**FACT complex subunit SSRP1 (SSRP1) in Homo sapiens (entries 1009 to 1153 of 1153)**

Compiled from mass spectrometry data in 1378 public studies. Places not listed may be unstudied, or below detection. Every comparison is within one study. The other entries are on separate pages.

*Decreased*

replicative senescent vs proliferative, in NP-40-insoluble fraction of human IMR90 lung fibroblasts: 1.7-fold (n=4)
replicative senescent vs proliferative, both ATP-supplemented, in NP-40-insoluble fraction of human IMR90 lung fibroblasts: 1.8-fold (n=4)
replicative senescent vs proliferative, both ATP-supplemented, in NP-40-soluble fraction of human IMR90 lung fibroblasts: 1.5-fold (n=4)
replicative senescent vs proliferative, in total lysate of human IMR90 lung fibroblasts: 1.5-fold (n=4)
Inflachromene (5 days) vs untreated, in proliferative early-passage human IMR90 lung fibroblasts: 1.7-fold (n=3)
serum starvation (0.01% FBS, 1 day) vs complete medium, in proliferative early-passage human IMR90 lung fibroblasts: 1.6-fold (n=3)
Ngn2-induced neurons (18 days) vs hiPSCs, in human hiPSC-derived Ngn2-induced neurons vs human hiPSCs: 2-fold (n=2)
day 1 vs day 0 of neuronal differentiation, in H9 human embryonic stem cells differentiating into induced neurons by NGN2 induction: 2-fold (n=2)
day 2 vs day 0 of neuronal differentiation, in H9 human embryonic stem cells differentiating into induced neurons by NGN2 induction: 2.6-fold (n=2)
day 4 vs day 0 of neuronal differentiation, in H9 human embryonic stem cells differentiating into induced neurons by NGN2 induction: 2.7-fold (n=2)
day 6 vs day 0 of neuronal differentiation, in H9 human embryonic stem cells differentiating into induced neurons by NGN2 induction: 2.4-fold (n=2); this study has 3 more such comparisons
9 days of differentiation vs undifferentiated iPSCs, in human iPSC-derived NGN2-induced glial-free excitatory neurons (igNeurons) differentiated from iPSCs: 1.6-fold (n=3)
day 40 neurons vs undifferentiated iPSCs, in human iPSC-derived NGN2-induced glial-free excitatory neurons (igNeurons) differentiated from iPSCs: 4.1-fold (n=3)
day 7 of neuronal induction vs undifferentiated iPSCs, in human iPSC-derived cells carrying doxycycline-inducible NGN2, cultured feeder-free: 2.5-fold (n=3)
day 14 of neuronal induction vs undifferentiated iPSCs, in human iPSC-derived cells carrying doxycycline-inducible NGN2, cultured feeder-free: 2.3-fold (n=3)
day 60 vs day 5 of maturation, wild type, in human iPSC-derived cardiomyocytes: 4.8-fold (n=3)
day 60 vs day 5 of maturation, cTnC D65A mutant, in human iPSC-derived cardiomyocytes: 3.3-fold (n=3)
iPSC-derived endothelial cells (day 21) vs undifferentiated iPSCs, in human iPSC-derived endothelial cells vs human induced pluripotent stem cells: 3.7-fold (n=3)
day 17 of differentiation vs day 0, in human induced pluripotent stem cells differentiated into keratinocytes in culture: 2.3-fold (n=5)
day 10 of neuronal differentiation vs undifferentiated iPSCs, in human KOLF2.1J iPSCs differentiated into neurons in culture: 2.3-fold (n=5)
day 14 of neuronal differentiation vs undifferentiated iPSCs, in human KOLF2.1J iPSCs differentiated into neurons in culture: 2.6-fold (n=5)
day 21 of neuronal differentiation vs undifferentiated iPSCs, in human KOLF2.1J iPSCs differentiated into neurons in culture: 2.9-fold (n=5)
day 28 of neuronal differentiation vs undifferentiated iPSCs, in human KOLF2.1J iPSCs differentiated into neurons in culture: 3-fold (n=5)
day 5 vs day 0 of doxycycline-induced NGN3 differentiation, in human NGN3-inducible iPSC-derived neurons (NGN3m line) differentiated in culture: 1.8-fold (n=3)
day 5 vs day 3 of doxycycline-induced NGN3 differentiation, in human NGN3-inducible iPSC-derived neurons (NGN3m line) differentiated in culture: 1.8-fold (n=3)
day 4 of differentiation vs day 0 iPSCs, in human Ff-I01 iPSCs differentiated into hepatocyte-like cells in 2D culture: 1.7-fold (n=2)
day 7 of differentiation vs day 0 iPSCs, in human Ff-I01 iPSCs differentiated into hepatocyte-like cells in 2D culture: 1.4-fold (n=3)
day 9 of differentiation vs day 0 iPSCs, in human Ff-I01 iPSCs differentiated into hepatocyte-like cells in 2D culture: 1.6-fold (n=3)
day 11 of differentiation vs day 0 iPSCs, in human Ff-I01 iPSCs differentiated into hepatocyte-like cells in 2D culture: 2.3-fold (n=3); this study has 3 more such comparisons
basal-out suspension culture vs Matrigel culture, both in differentiation medium for 6 days, in human jejunal enteroids derived from adult stem cells: 1.8-fold (n=4)
apical-out suspension culture vs Matrigel culture, both in differentiation medium for 6 days, in human jejunal enteroids derived from adult stem cells: 3.2-fold (n=4)
heat shock (0 h recovery) vs mock shock, in NP-40-soluble proteins of human K562 cells: 1.4-fold (n=3)
MYLIP knockdown vs non-targeting control, in lysosomes isolated by Lyso-IP from human K562 CRISPRi cells (total lysosomal extract): 1.8-fold (n=3)
ATP6V1E1 knockdown vs non-targeting control, in lysosomes isolated by Lyso-IP from human K562 CRISPRi cells (total lysosomal extract): 2.5-fold (n=3)
LIN28A shRNA knockdown vs scrambled shRNA, in human imatinib-resistant ImR K562 cells transduced with shRNA: 1.3-fold (n=3)
differentiation day 4 (96 h) vs proliferating myoblasts (day -1), in immortalized human KM155C25 skeletal muscle satellite cells: 1.5-fold (n=3)
RUNX1 depletion vs control, in RNA-crosslinked protein interphase (OOPS) from human KU812 cells: 2-fold (n=3)
LNCaP prostate cancer cells vs benign RWPE-1 cells, both in MEM, in human LNCaP prostate cancer cells vs human RWPE-1 benign prostate epithelial cells: 3-fold (n=3)
10 nM R1881 vs ethanol vehicle, in human LNCaP cells grown in charcoal-stripped serum medium: 1.5-fold (n=3)
day 15 of differentiation vs day 0, wild type, in human LUHMES cells differentiated towards neurons in culture: 2.5-fold (n=3)
M1 macrophages vs monocytes, in monocyte-derived myeloid cells from healthy human blood donors vs monocytes from healthy human blood donors: 1.8-fold (n=3)
M2 macrophages vs monocytes, in monocyte-derived myeloid cells from healthy human blood donors vs monocytes from healthy human blood donors: 1.9-fold (n=3)
TGF-β1 (10 days) vs untreated, in human MCF10A cells: 1.5-fold (n=2)
palbociclib (7 days) vs DMSO, in serum-containing medium, in human MDA-MB-231 breast cancer cells: 2.4-fold (n=2)
palbociclib (7 days) vs DMSO, serum-free medium for the last 24 h, in human MDA-MB-231 breast cancer cells: 2-fold (n=3)
day 10 vs day 1 of differentiation, without IGF1, in primary human myotubes differentiated in culture from skeletal muscle myoblasts in serum-free medium: 1.5-fold (n=4)
day 10 vs day 1 of differentiation, with IGF1, in primary human myotubes differentiated in culture from skeletal muscle myoblasts in serum-free medium: 1.9-fold (n=4)
3D neurosphere culture vs 2D monolayer culture, in iPSC-derived neural stem cells from human donors: 1.9-fold (n=5)
day 59 duct-like organoids vs day 13 pancreatic progenitors, in pancreatic cells differentiated in vitro from human embryonic stem cell line HUES8: 1.6-fold (n=3)
long-term zinc treatment vs untreated, in human PC-3 prostate cancer cells: 1.8-fold (n=3)
PC3 prostate cancer cells vs benign RWPE-1 cells, both in MEM, in human PC3 prostate cancer cells vs human RWPE-1 benign prostate epithelial cells: 2.9-fold (n=3)
day 3 vs day 0 of neuronal induction, 2D culture, in human ReNcell neural stem cells differentiated into neurons: 1.7-fold (n=2)
day 8 vs day 0 of neuronal induction, 2D culture, in human ReNcell neural stem cells differentiated into neurons: 2.3-fold (n=2)
day 18 vs day 0 of neuronal induction, 2D culture, in human ReNcell neural stem cells differentiated into neurons: 2.4-fold (n=2)
day 3 vs day 0 of neuronal induction, 3D culture, in human ReNcell neural stem cells differentiated into neurons: 1.5-fold (n=2); this study has 2 more such comparisons
palbociclib 6 days vs 2 days, in human RPE1 cells arrested in G1 with palbociclib: 1.5-fold (n=3)
retinoic acid in 10% FBS for 6 days vs undifferentiated, in human SH-SY5Y neuroblastoma cells: 2-fold (n=3)
retinoic acid then retinoic acid plus TPA in 10% FBS for 6 days vs undifferentiated, in human SH-SY5Y neuroblastoma cells: 2-fold (n=3)
retinoic acid in 3% FBS for 6 days vs undifferentiated, in human SH-SY5Y neuroblastoma cells: 1.6-fold (n=3)
500 nM decitabine vs untreated, in human SKOV3-IP1 ovarian cancer cells: 1.6-fold (n=3)
day 90 vs day 60, in intact dorsal forebrain-enriched telencephalic organoids grown from human H9 embryonic stem cells: 1.3-fold (n=3)
Sertoli cell only syndrome vs obstructive azoospermia with normal spermatogenesis, in formalin-fixed paraffin-embedded testis biopsies from men with azoospermia: 1.7-fold (n=9)
TNF plus cycloheximide (4 h) vs before treatment, in culture supernatant of human THP-1 cells: 2.7-fold (n=4)
reconditioning with whole blood vs decellularized, in tissue-engineered human veins: 1.5-fold (n=15)
aging vs control, in human WI-38 fibroblast cells: 3.2-fold

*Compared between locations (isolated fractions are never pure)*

embryonal carcinoma cells vs foreskin fibroblasts, in Homo sapiens: 2-fold higher (n=3)
primary adipocytes vs stromal vascular fraction, in Homo sapiens: 2.4-fold lower (n=7)
blood outgrowth endothelial cells vs umbilical vein endothelial cells, both untreated, in Homo sapiens: 1.7-fold lower (n=3)
immune-enriched vs tumor-enriched cellular neighborhood, in archival FFPE triple-negative breast cancer tissue, laser-microdissected cellular neighborhoods: 1.7-fold lower (n=4)
cancer-associated fibroblasts vs cancer cell lines, in Homo sapiens: 2.2-fold lower (n=3)
nucleus vs cytosol, resting cells, in Homo sapiens CD4+ T cells: 1.7-fold higher (n=3)
isolated cerebral vessels vs bulk cortical tissue, in cortical brain tissue of healthy adult humans: 3.1-fold higher (n=4)
cortical plate vs ventricular zone, in microdissected layers of human developing neocortex: 2-fold lower (n=4, technical repeats)
nucleus vs cytoplasm in mock-infected cells, in Homo sapiens cultured cells: 3.1-fold higher (n=4)
embryonic stem cells vs foreskin fibroblasts, in Homo sapiens: 2.6-fold higher (n=3)
fibroblasts vs embryonic stem cells, in Homo sapiens: 1.5-fold lower (n=3)
fibroblasts vs iPSCs, in Homo sapiens: 1.7-fold lower (n=3)
foreskin fibroblasts vs H9 embryonic stem cells, in Homo sapiens: 2-fold lower (n=3)
nuclear vs cytoplasmic fraction, mock-infected, in Homo sapiens foreskin fibroblasts: 4.6-fold higher (n=3)
tumor cell regions vs cancer-associated fibroblast regions, in Homo sapiens: 2.3-fold higher (n=3)
yellow vs red HAVOC partition, in FFPE IDH-wild-type glioblastoma tissue sections: 1.5-fold lower (n=3)
plasma membrane vs whole cell lysate, in Homo sapiens HEK293 cells: 7.5-fold lower (n=3)
nuclear fraction vs cytoplasmic fraction, in Homo sapiens HEK293F cells: 12-fold higher (n=4)
microsomes vs cell lysate, in human HEK293T cells expressing cleavable epitope-tagged SEC61b: 2.2-fold lower (n=3)
HUVECs vs iPSCs, in Homo sapiens: 3.8-fold lower (n=3)
neurites vs somata, wild-type ZNF804A, in Homo sapiens iPSC-derived cortical neurons: 2.3-fold lower (n=5)
CD44-negative GLAST-negative oligodendrocyte-like cells vs CD44-positive GLAST-positive astrocyte-like cells, in sorted cells of the IDH1-mutant astrocytoma-derived line LGG275 after growth factor withdrawal: 2.2-fold higher (n=3)
liver sinusoidal endothelial cells vs hepatocytes, in Homo sapiens: 6.8-fold higher (n=3)
low-density vs normal-density neutrophils, both from G-CSF-treated donors, in Homo sapiens: 2.3-fold higher (n=6)
low-density vs normal-density neutrophils, both after surgery, in Homo sapiens: 3.6-fold higher (n=4)
blood vessels vs alveoli, in laser-microdissected formalin-fixed paraffin-embedded lung sections from people with idiopathic pulmonary fibrosis: 3.4-fold higher (n=3)
MCF-7 vs HEK293 cells, in Homo sapiens: 1.5-fold lower (n=3)
MoVes vs small EVs, in extracellular vesicles from human MDA-MB-231 breast cancer cells: 7.4-fold lower (n=3)
nucleus vs whole cell input, in human neural stem cells: 10-fold higher (n=4)
nucleus vs cytosol, in human neural stem cells: 7.9-fold higher (n=4)
hSYN1::dTomato+ neurons vs SOX2::EGFP+ progenitors at day 40, in Homo sapiens: 1.3-fold lower (n=3)
hSYN1::dTomato+ neurons vs SOX2::EGFP+ progenitors at day 60, in Homo sapiens: 1.4-fold lower (n=3)
hSYN1::dTomato+ neurons vs SOX2::EGFP+ progenitors at day 120, in Homo sapiens: 1.3-fold lower (n=3)
stroma vs tumor epithelium, in Homo sapiens: 4.9-fold lower (n=15)
SCC-25 cells vs HSC-6 cells, in Homo sapiens: 1.8-fold higher (n=3)
skull vs pelvis, in Homo sapiens: 1.6-fold lower (n=15)
spinal cord vs cerebral cortex, in formalin-fixed paraffin-embedded mid-gestation human fetal brain tissue (14-16 gestational weeks): 3.1-fold lower (n=6)
small extracellular vesicles vs cell lysate, in human SW480 colorectal cancer cells: quantified only in SW480 lysate (n=3)
small membrane-bound remnants vs cell lysate, in human SW480 colorectal cancer cells: 2.2-fold lower (n=3)
small membrane-bound remnants vs cell lysate, in human SW620 colorectal cancer cells: 10-fold lower (n=3)

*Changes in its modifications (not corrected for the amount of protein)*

K105 ubiquitination (GlyGly-Lys) (Q08945): SARS-CoV-2 infection (24 h) vs mock, in human A549-ACE2 cells: 2.3-fold lower (n=4)
K248 ubiquitination (GlyGly-Lys) (Q08945): SARS-CoV-2 infection (24 h) vs mock, in human A549-ACE2 cells: 2.3-fold lower (n=4)
K33 acetylation (Q08945): KANSL2 knockout vs wild type, in human JJN3 multiple myeloma cells: 1.8-fold lower (n=4)
S349 phosphorylation (Q08945): 10% serum (10 min) vs untreated, in human HaCaT cells: 31-fold higher (n=4)
S437 phosphorylation (Q08945): overnight delay vs direct processing, both snap-frozen, in mononuclear cells from acute myeloid leukemia patient blood, snap-frozen: 12-fold higher (n=2)
S437 phosphorylation (Q08945): LB-100 (4 µM, 12 h) vs untreated, in human SW-480 colorectal adenocarcinoma cells: 1.7-fold higher (n=4)
S444 phosphorylation (Q08945): cardiac progenitor cell EVs (30 min) vs PBS, in human HMEC-1 microvascular endothelial cells: 1.7-fold lower (n=3)
S444 phosphorylation (Q08945): MRTX1257 (72 h) vs DMSO, in human SW837 colorectal cancer cells: 2-fold lower (n=4)
S621 phosphorylation (Q08945): 30 min anti-IgM stimulation vs unstimulated, both with DMSO solvent, in human BL-2 Burkitt lymphoma cells: 1.6-fold lower (n=2)
S621 phosphorylation (Q08945): MRTX1257 (24 h) vs DMSO, in human NCI-H358 lung cancer cells: 1.3-fold lower (n=4)
S621 phosphorylation (Q08945): MRTX1257 (24 h) vs DMSO, in human MIA PaCa-2 pancreatic cancer cells: 1.5-fold lower (n=4)
S647 phosphorylation (Q08945): 30 min anti-IgM stimulation vs unstimulated, both with DMSO solvent, in human BL-2 Burkitt lymphoma cells: 1.5-fold higher (n=2)
S657 phosphorylation (Q08945): USP7 inhibitor (2 h) vs untreated, in human retinal pigment epithelial cells: 3.7-fold higher (n=3)
S657 phosphorylation (Q08945): USP7 inhibitor (4 h) vs untreated, in human retinal pigment epithelial cells: 3.9-fold higher (n=2)
S657 phosphorylation (Q08945): okadaic acid vs untreated, in human retinal pigment epithelial cells: 3.5-fold higher (n=3)
S657 phosphorylation (Q08945): DYRK1B-SFB overexpression (doxycycline, 36 h) vs DYRK1B control line, in human RPE1 epithelial cells: 1.7-fold higher (n=2)
S657 phosphorylation (Q08945): MRTX1257 (24 h) vs DMSO, in human SW837 colorectal cancer cells: 1.9-fold lower (n=4)
S659 phosphorylation (Q08945): hypoxia and glucose deprivation vs normoxia and glucose-replete, in human 5637 bladder cancer cells: 4.2-fold lower (n=3)
S659 phosphorylation (Q08945): activation for 18 h vs unstimulated, in human Jurkat T cells: 1.8-fold higher (n=3)
S659 phosphorylation (Q08945): overnight delay vs direct processing, both snap-frozen, in mononuclear cells from acute myeloid leukemia patient blood, snap-frozen: 5.1-fold higher (n=2)
S659 phosphorylation (Q08945): cisplatin for 24 h vs untreated, V5 control cells, in human OVCAR5 ovarian cancer cells: 5.6-fold lower (n=4)
S659 phosphorylation (Q08945): cisplatin for 24 h vs untreated, V5-CT45 cells, in human OVCAR5 ovarian cancer cells: 2.8-fold lower (n=4)
S659 phosphorylation (Q08945): vvDD-IL2 vaccinia virus infection vs mock, in human PANC-1 pancreatic carcinoma cells: 1.6-fold lower (n=4)
S659 phosphorylation (Q08945): USP7 inhibitor (4 h) vs untreated, in human retinal pigment epithelial cells: 1.4-fold higher (n=2)
S659 phosphorylation (Q08945): LY2874455 (100 nM) vs FGF1 (100 ng/ml), in human RMS559 rhabdomyosarcoma cells (FGFR4 V550L): 2.3-fold lower (n=3)
S659 phosphorylation (Q08945): LB-100 (4 µM, 12 h) vs untreated, in human SW-480 colorectal adenocarcinoma cells: 3.9-fold higher (n=4)
S659 phosphorylation (Q08945): MRTX1257 (24 h) vs DMSO, in human SW837 colorectal cancer cells: 1.6-fold lower (n=4)
S659 phosphorylation (Q08945): 10 µM ALGERNON (72 h) vs untreated, in human U251 glioblastoma cells: 1.9-fold higher (n=4)
S659 phosphorylation (Q08945): hypertonic shock for 5 min vs untreated control, in human WTC11 induced pluripotent stem cells in pluripotency medium: 3.3-fold lower (n=4)
S667 phosphorylation (Q08945): HBSS starvation (1 h) vs fed DMEM, in human A549 cells: 1.7-fold lower (n=6)
S667 phosphorylation (Q08945): MRTX1257 (24 h) vs DMSO, in human NCI-H358 lung cancer cells: 1.4-fold lower (n=4)
S667 phosphorylation (Q08945): MRTX1257 (72 h) vs DMSO, in human NCI-H358 lung cancer cells: 1.5-fold higher (n=4)
S667 phosphorylation (Q08945): 10% serum (10 min) vs untreated, in human HaCaT cells: 11-fold lower (n=4)
S667 phosphorylation (Q08945): MRTX1257 (72 h) vs DMSO, in human SW837 colorectal cancer cells: 2-fold higher (n=4)
S668 phosphorylation (Q08945): MRTX1257 (24 h) vs DMSO, in human MIA PaCa-2 pancreatic cancer cells: 1.8-fold higher (n=4)
S668 phosphorylation (Q08945): MRTX1257 (72 h) vs DMSO, in human SW837 colorectal cancer cells: 3.5-fold higher (n=4)
S671 phosphorylation (Q08945): MRTX1257 (72 h) vs DMSO, in human SW837 colorectal cancer cells: 9.4-fold higher (n=4)
S672 phosphorylation (Q08945): MRTX1257 (24 h) vs DMSO, in human SW837 colorectal cancer cells: 3.4-fold higher (n=4)
T4 phosphorylation (Q08945): MRTX1257 (24 h) vs DMSO, in human MIA PaCa-2 pancreatic cancer cells: 3.2-fold higher (n=4)
Y554 phosphorylation (Q08945): 10% serum (10 min) vs untreated, in human HaCaT cells: 33-fold lower (n=4)